Title: Effect of ATG13 deletion on the Saccharomyces cerevisiae proteome under phosphate starvation

Yeast of the W303 background lacking ATG13 was compared with wild type after both were starved of phosphate. Atg13 is a regulatory subunit of the Atg1 kinase complex and is required for starvation-induced autophagy in nitrogen starvation. The study reports that it is dispensable for much of the autophagy induced by phosphate starvation. Proteins were quantified from the non-phosphorylated peptides left after phosphopeptide enrichment.

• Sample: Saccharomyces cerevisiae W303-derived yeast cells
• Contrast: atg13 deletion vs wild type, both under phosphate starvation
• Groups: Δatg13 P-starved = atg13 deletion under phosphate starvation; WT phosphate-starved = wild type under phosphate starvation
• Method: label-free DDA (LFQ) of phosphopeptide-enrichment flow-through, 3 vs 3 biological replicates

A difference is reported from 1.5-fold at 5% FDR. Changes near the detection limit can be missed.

Of 3234 proteins tested, 1 was higher and 1 lower in “Δatg13 P-starved” than in “WT phosphate-starved”.

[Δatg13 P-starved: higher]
• ATG8	1.7-fold, 3/3 agree

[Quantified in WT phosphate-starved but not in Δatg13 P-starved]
• ATG13	3/3 replicates

Apart from Atg13 itself, which is not detected in the deletion strain, the proteome barely differs from wild type. The ubiquitin-like autophagy protein Atg8 is modestly higher in the mutant.